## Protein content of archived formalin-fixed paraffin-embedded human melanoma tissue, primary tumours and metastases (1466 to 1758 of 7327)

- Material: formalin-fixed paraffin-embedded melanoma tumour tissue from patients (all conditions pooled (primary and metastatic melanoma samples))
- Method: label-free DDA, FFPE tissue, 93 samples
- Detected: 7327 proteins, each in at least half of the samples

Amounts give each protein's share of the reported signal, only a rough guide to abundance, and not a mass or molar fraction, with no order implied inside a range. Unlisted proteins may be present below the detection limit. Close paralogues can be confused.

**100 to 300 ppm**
symbol	accession	protein
A2ML1	A8K2U0	Alpha-2-macroglobulin-like protein 1
ABHD14B	Q96IU4	Putative protein-lysine deacylase ABHD14B
ACAD9	Q9H845	Complex I assembly factor ACAD9, mitochondrial
ACSL4	O60488	Long-chain-fatty-acid--CoA ligase 4
ACSS1	Q9NUB1	Acetyl-coenzyme A synthetase 2-like, mitochondrial
ADSL	P30566	Adenylosuccinate lyase
AHSA1	O95433	Activator of 90 kDa heat shock protein ATPase homolog 1
AIMP1	Q12904	Aminoacyl tRNA synthase complex-interacting multifunctional protein 1
AKR1C3	P42330	Aldo-keto reductase family 1 member C3
ALDH16A1	Q8IZ83	Aldehyde dehydrogenase family 16 member A1
ALDH1B1	P30837	Aldehyde dehydrogenase X, mitochondrial
ANP32E	Q9BTT0	Acidic leucine-rich nuclear phosphoprotein 32 family member E
APOL2	Q9BQE5	Apolipoprotein L2
ARHGAP4	P98171	Rho GTPase-activating protein 4
ATP1B3	P54709	Sodium/potassium-transporting ATPase subunit beta-3
BLVRA	P53004	Biliverdin reductase A
BTK	Q06187	Tyrosine-protein kinase BTK
CASP14	P31944	Caspase-14
CBX3	Q13185	Chromobox protein homolog 3
CC2D1A	Q6P1N0	Coiled-coil and C2 domain-containing protein 1A
CCDC47	Q96A33	PAT complex subunit CCDC47
CCDC6	Q16204	Coiled-coil domain-containing protein 6
CD74	P04233	HLA class II histocompatibility antigen gamma chain
CDK2	P24941	Cyclin-dependent kinase 2
CFL2	Q9Y281	Cofilin-2
CHMP2A	O43633	Charged multivesicular body protein 2a
CLINT1	Q14677	Clathrin interactor 1
CMBL	Q96DG6	Carboxymethylenebutenolidase homolog
COL2A1	P02458	Collagen alpha-1(II) chain
COPS4	Q9BT78	COP9 signalosome complex subunit 4
COX5A	P20674	Cytochrome c oxidase subunit 5A, mitochondrial
CSTA	P01040	Cystatin-A
CTPS1	P17812	CTP synthase 1
CUL3	Q13618	Cullin-3
CYBB	P04839	NADPH oxidase 2
DCPS	Q96C86	m7GpppX diphosphatase
DDAH2	O95865	Putative hydrolase DDAH2
DHCR7	Q9UBM7	7-dehydrocholesterol reductase
DNAJC11	Q9NVH1	DnaJ homolog subfamily C member 11
DNAJC7	Q99615	DnaJ homolog subfamily C member 7
DPP4	P27487	Dipeptidyl peptidase 4
DRG1	Q9Y295	Developmentally-regulated GTP-binding protein 1
DYNC1I2	Q13409	Cytoplasmic dynein 1 intermediate chain 2
EDC4	Q6P2E9	Enhancer of mRNA-decapping protein 4
EEF1B2	P24534	Elongation factor 1-beta
EFL1	Q7Z2Z2	Elongation factor-like GTPase 1
EIF2A	Q9BY44	Eukaryotic translation initiation factor 2A
EIF3F	O00303	Eukaryotic translation initiation factor 3 subunit F
EIF3G	O75821	Eukaryotic translation initiation factor 3 subunit G
EIF5B	O60841	Eukaryotic translation initiation factor 5B
ERLIN2	O94905	Erlin-2
ERP29	P30040	Endoplasmic reticulum resident protein 29
ERP44	Q9BS26	Endoplasmic reticulum resident protein 44
EXOC6B	Q9Y2D4	Exocyst complex component 6B
FABP3	P05413	Fatty acid-binding protein, heart
FABP7	O15540	Fatty acid-binding protein, brain
FCER1G	P30273	High affinity immunoglobulin epsilon receptor subunit gamma
FDXR	P22570	NADPH:adrenodoxin oxidoreductase, mitochondrial
FECH	P22830	Ferrochelatase, mitochondrial
FKBP9	O95302	Peptidyl-prolyl cis-trans isomerase FKBP9
GET3	O43681	ATPase GET3
GIMAP4	Q9NUV9	GTPase IMAP family member 4
GNPDA1	P46926	Glucosamine-6-phosphate deaminase 1
GOLGA3	Q08378	Golgin subfamily A member 3
GSTM3	P21266	Glutathione S-transferase Mu 3
GUSB	P08236	Beta-glucuronidase
HK3	P52790	Hexokinase-3
HLA-C	P10321	HLA class I histocompatibility antigen, C alpha chain
HNRNPAB	Q99729	Heterogeneous nuclear ribonucleoprotein A/B
HYDIN	Q4G0P3	Hydrocephalus-inducing protein homolog
IFIT1	P09914	Antiviral innate immune response effector IFIT1
IGF2BP3	O00425	Insulin-like growth factor 2 mRNA-binding protein 3
IGKC	P01834	Immunoglobulin kappa constant
IGKV1D-39	P04432	Immunoglobulin kappa variable 1D-39
IGKV2-29	A2NJV5	Immunoglobulin kappa variable 2-29
ITGA6	P23229	Integrin alpha-6
ITGB4	P16144	Integrin beta-4
ITIH5	Q86UX2	Inter-alpha-trypsin inhibitor heavy chain H5
KANK2	Q63ZY3	KN motif and ankyrin repeat domain-containing protein 2
KIF2A	O00139	Kinesin-like protein KIF2A
LIMS1	P48059	LIM and senescent cell antigen-like-containing domain protein 1
LIPE	Q05469	Hormone-sensitive lipase
LMCD1	Q9NZU5	LIM and cysteine-rich domains protein 1
MMP9	P14780	Matrix metalloproteinase-9
MRC1	P22897	Macrophage mannose receptor 1
MRPL37	Q9BZE1	Large ribosomal subunit protein mL37
MTCH2	Q9Y6C9	Mitochondrial carrier homolog 2
MTREX	P42285	Exosome RNA helicase MTR4
MZB1	Q8WU39	Marginal zone B- and B1-cell-specific protein
NAPA	P54920	Alpha-soluble NSF attachment protein
NAXE	Q8NCW5	NAD(P)H-hydrate epimerase
NCCRP1	Q6ZVX7	F-box only protein 50
NCSTN	Q92542	Nicastrin
NDUFS2	O75306	NADH dehydrogenase [ubiquinone] iron-sulfur protein 2, mitochondrial
NELFCD	Q8IXH7	Negative elongation factor C/D
NIT2	Q9NQR4	Omega-amidase NIT2
NUP133	Q8WUM0	Nuclear pore complex protein Nup133
OLFML1	Q6UWY5	Olfactomedin-like protein 1
OPLAH	O14841	5-oxoprolinase
OXCT1	P55809	Succinyl-CoA:3-ketoacid coenzyme A transferase 1, mitochondrial
OXSM	Q9NWU1	3-oxoacyl-[acyl-carrier-protein] synthase, mitochondrial
P0DOX2	P0DOX2	Immunoglobulin alpha-2 heavy chain
PACSIN1	Q9BY11	Protein kinase C and casein kinase substrate in neurons protein 1
PARP4	Q9UKK3	Protein mono-ADP-ribosyltransferase PARP4
PCBD1	P61457	Pterin-4-alpha-carbinolamine dehydratase
PCCA	P05165	Propionyl-CoA carboxylase alpha chain, mitochondrial
PCK2	Q16822	Phosphoenolpyruvate carboxykinase [GTP], mitochondrial
PCYOX1	Q9UHG3	Prenylcysteine oxidase 1
PDHX	O00330	Pyruvate dehydrogenase protein X component, mitochondrial
PDLIM5	Q96HC4	PDZ and LIM domain protein 5
PDLIM7	Q9NR12	PDZ and LIM domain protein 7
PFDN2	Q9UHV9	Prefoldin subunit 2
PI4KA	P42356	Phosphatidylinositol 4-kinase alpha
PLXNB2	O15031	Plexin-B2
PMPCB	O75439	Mitochondrial-processing peptidase subunit beta
PNP	P00491	Purine nucleoside phosphorylase
PPP3CA	Q08209	Protein phosphatase 3 catalytic subunit alpha
PRMT1	Q99873	Protein arginine N-methyltransferase 1
PSMB9	P28065	Proteasome subunit beta type-9
PSMD10	O75832	26S proteasome non-ATPase regulatory subunit 10
PSPC1	Q8WXF1	Paraspeckle component 1
PTGES3	Q15185	Prostaglandin E synthase 3
PTK2B	Q14289	Protein-tyrosine kinase 2-beta
PUS1	Q9Y606	Pseudouridylate synthase 1 homolog
RAB18	Q9NP72	Ras-related protein Rab-18
RANGAP1	P46060	Ran GTPase-activating protein 1
RAP1GDS1	P52306	Rap1 GTPase-GDP dissociation stimulator 1
RPL36	Q9Y3U8	Large ribosomal subunit protein eL36
RTN4	Q9NQC3	Reticulon-4
SARNP	P82979	SAP domain-containing ribonucleoprotein
SCAMP3	O14828	Secretory carrier-associated membrane protein 3
SCFD1	Q8WVM8	Sec1 family domain-containing protein 1
SCIN	Q9Y6U3	Scinderin
SFXN1	Q9H9B4	Sideroflexin-1
SH3GL1	Q99961	Endophilin-A2
SLC25A1	P53007	Tricarboxylate transport protein, mitochondrial
SLC25A12	O75746	Electrogenic aspartate/glutamate antiporter SLC25A12, mitochondrial
SMARCA2	P51531	SWI/SNF-related matrix-associated actin-dependent regulator of chromatin subfamily A member 2
SNRPA	P09012	U1 small nuclear ribonucleoprotein A
SNRPB	P14678	Small nuclear ribonucleoprotein-associated proteins B and B'
SNTB2	Q13425	Beta-2-syntrophin
SNX5	Q9Y5X3	Sorting nexin-5
SRP72	O76094	Signal recognition particle subunit SRP72
STAT2	P52630	Signal transducer and activator of transcription 2
STAT5A	P42229	Signal transducer and activator of transcription 5A
STOML2	Q9UJZ1	Stomatin-like protein 2, mitochondrial
STT3A	P46977	Dolichyl-diphosphooligosaccharide--protein glycosyltransferase subunit STT3A
SYNE3	Q6ZMZ3	Nesprin-3
TAF15	Q92804	TATA-binding protein-associated factor 2N
TARDBP	Q13148	TAR DNA-binding protein 43
TBC1D9B	Q66K14	TBC1 domain family member 9B
TFAM	Q00059	Transcription factor A, mitochondrial
THEM6	Q8WUY1	Protein THEM6
TMEM214	Q6NUQ4	Transmembrane protein 214
TNKS1BP1	Q9C0C2	182 kDa tankyrase-1-binding protein
TSNAX	Q99598	Translin-associated protein X
UBA7	P41226	Ubiquitin-like modifier-activating enzyme 7
UBXN1	Q04323	UBX domain-containing protein 1
UPP1	Q16831	Uridine phosphorylase 1
VPS4B	O75351	Vacuolar protein sorting-associated protein 4B
YKT6	O15498	Synaptobrevin homolog YKT6

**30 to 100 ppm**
symbol	protein id	name
AASS	Q9UDR5	Alpha-aminoadipic semialdehyde synthase, mitochondrial
ABCF1	Q8NE71	ATP-binding cassette sub-family F member 1
ABI1	Q8IZP0	Abl interactor 1
ACSS2	Q9NR19	Acetyl-coenzyme A synthetase, cytoplasmic
AFDN	P55196	Afadin
ALDH1L2	Q3SY69	Mitochondrial 10-formyltetrahydrofolate dehydrogenase
ALOX5	P09917	Polyunsaturated fatty acid 5-lipoxygenase
ALYREF	Q86V81	THO complex subunit 4
ARPC1A	Q92747	Actin-related protein 2/3 complex subunit 1A
ATM	Q13315	Serine-protein kinase ATM
ATP6AP1	Q15904	V-type proton ATPase subunit S1
ATXN2L	Q8WWM7	Ataxin-2-like protein
BANF1	O75531	Barrier-to-autointegration factor
BNIP1	Q12981	Vesicle transport protein SEC20
CCDC124	Q96CT7	Coiled-coil domain-containing protein 124
CD109	Q6YHK3	CD109 antigen
CDH1	P12830	Cadherin-1
CEP290	O15078	Centrosomal protein of 290 kDa
CIAPIN1	Q6FI81	Anamorsin
CRIP2	P52943	Cysteine-rich protein 2
CTBP1	Q13363	C-terminal-binding protein 1
CTDSPL2	Q05D32	CTD small phosphatase-like protein 2
DIABLO	Q9NR28	Diablo IAP-binding mitochondrial protein
DNAJB1	P25685	DnaJ homolog subfamily B member 1
DNAJC10	Q8IXB1	DnaJ homolog subfamily C member 10
DOCK10	Q96BY6	Dedicator of cytokinesis protein 10
DYNLL1	P63167	Dynein light chain 1, cytoplasmic
ECPAS	Q5VYK3	Proteasome adapter and scaffold protein ECM29
EIF5	P55010	Eukaryotic translation initiation factor 5
ELP2	Q6IA86	Elongator complex protein 2
EPB41	P11171	Protein 4.1
EVL	Q9UI08	Ena/VASP-like protein
EXOC2	Q96KP1	Exocyst complex component 2
FADD	Q13158	FAS-associated death domain protein
FMR1	Q06787	Fragile X messenger ribonucleoprotein 1
FUBP3	Q96I24	Far upstream element-binding protein 3
GAA	P10253	Lysosomal alpha-glucosidase
GOLGA4	Q13439	Golgin subfamily A member 4
GRB2	P62993	Growth factor receptor-bound protein 2
GRIPAP1	Q4V328	GRIP1-associated protein 1
H2BC1	Q96A08	Histone H2B type 1-A
HBG1	P69891	Hemoglobin subunit gamma-1
HMGA1	P17096	High mobility group protein HMG-I/HMG-Y
HSD17B12	Q53GQ0	Very-long-chain 3-oxoacyl-CoA reductase
IGHG3	P01860	Immunoglobulin heavy constant gamma 3
IGHV1-69D	A0A0B4J2H0	Immunoglobulin heavy variable 1-69D
IGLV1-47	P01700	Immunoglobulin lambda variable 1-47
ITGAV	P06756	Integrin alpha-V
ITPA	Q9BY32	Inosine triphosphate pyrophosphatase
ITPR2	Q14571	Inositol 1,4,5-trisphosphate-gated calcium channel ITPR2
JMJD6	Q6NYC1	Bifunctional arginine demethylase and lysyl-hydroxylase JMJD6
KCNAB2	Q13303	Voltage-gated potassium channel subunit beta-2
KIF5A	Q12840	Kinesin heavy chain isoform 5A
KLK7	P49862	Kallikrein-7
KLKB1	P03952	Plasma kallikrein
LACTB	P83111	Serine beta-lactamase-like protein LACTB, mitochondrial
LAMP1	P11279	Lysosome-associated membrane glycoprotein 1
LSP1	P33241	Lymphocyte-specific protein 1
MAN1B1	Q9UKM7	Endoplasmic reticulum mannosyl-oligosaccharide 1,2-alpha-mannosidase
MANF	P55145	Mesencephalic astrocyte-derived neurotrophic factor
MAT2A	P31153	S-adenosylmethionine synthase isoform type-2
MAT2B	Q9NZL9	Methionine adenosyltransferase 2 subunit beta
ME1	P48163	NADP-dependent malic enzyme
MLEC	Q14165	Malectin
MMP14	P50281	Matrix metalloproteinase-14
MRPL2	Q5T653	Large ribosomal subunit protein uL2m
NEK9	Q8TD19	Serine/threonine-protein kinase Nek9
NMT1	P30419	Glycylpeptide N-tetradecanoyltransferase 1
NOL10	Q9BSC4	Nucleolar protein 10
NUCB2	P80303	Nucleobindin-2
NUP107	P57740	Nuclear pore complex protein Nup107
NUP153	P49790	Nuclear pore complex protein Nup153
PACS1	Q6VY07	Phosphofurin acidic cluster sorting protein 1
PARVA	Q9NVD7	Alpha-parvin
PCDHGA4	Q9Y5G9	Protocadherin gamma-A4
PCNA	P12004	Proliferating cell nuclear antigen
PDCD5	O14737	Programmed cell death protein 5
PDK3	Q15120	[Pyruvate dehydrogenase (acetyl-transferring)] kinase isozyme 3, mitochondrial
PDLIM4	P50479	PDZ and LIM domain protein 4
PDXDC1	Q6P996	Pyridoxal-dependent decarboxylase domain-containing protein 1
PIK3AP1	Q6ZUJ8	Phosphoinositide 3-kinase adapter protein 1
PITHD1	Q9GZP4	PITH domain-containing protein 1
PLXNA1	Q9UIW2	Plexin-A1
POLR1A	O95602	DNA-directed RNA polymerase I subunit RPA1
PPME1	Q9Y570	Protein phosphatase methylesterase 1
PRKCB	P05771	Protein kinase C beta type
PSMA5	P28066	Proteasome subunit alpha type-5
PSMB10	P40306	Proteasome subunit beta type-10
PTGFRN	Q9P2B2	Prostaglandin F2 receptor negative regulator
PURA	Q00577	Transcriptional activator protein Pur-alpha
RAB21	Q9UL25	Ras-related protein Rab-21
RHEB	Q15382	GTP-binding protein Rheb
RPLP2	P05387	Large ribosomal subunit protein P2
RPS24	P62847	Small ribosomal subunit protein eS24
RPS27L	Q71UM5	Ribosomal protein eS27-like
RRAS	P10301	Ras-related protein R-Ras
SAFB2	Q14151	Scaffold attachment factor B2
SEC23IP	Q9Y6Y8	SEC23-interacting protein
SEC61A1	P61619	Protein transport protein Sec61 subunit alpha isoform 1
SH3PXD2B	A1X283	SH3 and PX domain-containing protein 2B
SHROOM3	Q8TF72	Protein Shroom3
SIN3A	Q96ST3	Paired amphipathic helix protein Sin3a
SIPA1	Q96FS4	Signal-induced proliferation-associated protein 1
SLC27A1	Q6PCB7	Long-chain fatty acid transport protein 1
SLK	Q9H2G2	STE20-like serine/threonine-protein kinase
SNAP23	O00161	Synaptosomal-associated protein 23
SNRPD1	P62314	Small nuclear ribonucleoprotein Sm D1
SNRPG	P62308	Small nuclear ribonucleoprotein G
SNX18	Q96RF0	Sorting nexin-18
SRP14	P37108	Signal recognition particle 14 kDa protein
SRSF3	P84103	Serine/arginine-rich splicing factor 3
SSBP1	Q04837	Single-stranded DNA-binding protein, mitochondrial
STAB1	Q9NY15	Stabilin-1
STXBP2	Q15833	Syntaxin-binding protein 2
SYNPO2	Q9UMS6	Synaptopodin-2
TAPBP	O15533	Tapasin
TPD52	P55327	Tumor protein D52
TRMT10C	Q7L0Y3	tRNA methyltransferase 10 homolog C
TTLL12	Q14166	Tubulin--tyrosine ligase-like protein 12
TTR	P02766	Transthyretin
TUBB6	Q9BUF5	Tubulin beta-6 chain
TUBGCP2	Q9BSJ2	Gamma-tubulin complex component 2
UACA	Q9BZF9	Uveal autoantigen with coiled-coil domains and ankyrin repeats
UBXN6	Q9BZV1	UBX domain-containing protein 6
VAPB	O95292	Vesicle-associated membrane protein-associated protein B/C
VAV1	P15498	Proto-oncogene vav
VPS25	Q9BRG1	Vacuolar protein-sorting-associated protein 25
VPS26A	O75436	Vacuolar protein sorting-associated protein 26A
VWA5A	O00534	von Willebrand factor A domain-containing protein 5A
WDFY4	Q6ZS81	WD repeat- and FYVE domain-containing protein 4
YBX3	P16989	Y-box-binding protein 3
ZNF638	Q14966	Zinc finger protein 638